Title: Arabidopsis thaliana PLAC8 family protein (At4g23470)

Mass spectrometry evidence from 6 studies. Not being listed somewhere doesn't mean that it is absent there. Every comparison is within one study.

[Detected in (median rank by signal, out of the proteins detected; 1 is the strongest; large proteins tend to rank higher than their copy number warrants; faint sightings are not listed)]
* root  no. 1900 of 6600 (3 studies, 1800 to 3000)
* whole plant  no. 7200 of 10000 (1 study)

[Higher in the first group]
* pNHP1 line vs wild type [leaves of 28-day-old Arabidopsis thaliana plants]: 1.6× (n=3)
* pNHP2 line vs wild type [leaves of 28-day-old Arabidopsis thaliana plants]: 1.9× (n=3)

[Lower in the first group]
* nitrogen starvation vs control with nitrogen, in atg7 knockout [Arabidopsis thaliana plants]: 2.1× (n=4)